**mTOR-associated proteins purified from mouse NK cells stimulated with IL-15 plus TGF-beta**

Cultured natural killer cells from knock-in mice expressing One-Strep-tagged mTOR were rested without IL-2. They were then treated for 15 minutes with IL-15 together with TGF-beta, a cytokine that restrains NK-cell activation and has been reported to dampen mTOR signalling in these cells. mTOR and its partners were purified on Strep-Tactin beads and compared with identical pull-downs from untagged wild-type cells to filter out background binders.

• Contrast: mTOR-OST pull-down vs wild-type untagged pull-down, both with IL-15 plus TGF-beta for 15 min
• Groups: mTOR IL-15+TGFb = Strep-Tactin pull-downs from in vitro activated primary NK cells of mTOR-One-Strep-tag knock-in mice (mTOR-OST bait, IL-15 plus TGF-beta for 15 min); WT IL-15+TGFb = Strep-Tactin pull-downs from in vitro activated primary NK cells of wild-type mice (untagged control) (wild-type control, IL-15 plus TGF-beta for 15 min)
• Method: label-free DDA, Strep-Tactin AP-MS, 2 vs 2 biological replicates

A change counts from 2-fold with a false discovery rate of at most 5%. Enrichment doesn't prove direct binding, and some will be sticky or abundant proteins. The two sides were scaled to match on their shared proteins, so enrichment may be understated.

Of 314 proteins tested, 3 were enriched.

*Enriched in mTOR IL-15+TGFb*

| gene name | protein | fold | q |
| --- | --- | --- | --- |
| Mtor | Serine/threonine-protein kinase mTOR | 5100× | 0.007 |

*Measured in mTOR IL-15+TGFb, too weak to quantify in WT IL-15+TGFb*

| gene name | protein name | replicates detected |
| --- | --- | --- |
| Prr5 | Proline-rich protein 5 | 2/2 |
| Akt1s1 | Proline-rich AKT1 substrate 1 | 2/2 |

Besides mTOR, two known complex subunits were detected only in the tagged pull-downs. PRR5 (Protor-1) is an mTORC2 component, and AKT1S1 (PRAS40) is an inhibitory subunit of mTORC1 that is released when AKT phosphorylates it. This condition has fewer replicates than the others, so weaker partners are less likely to pass the threshold.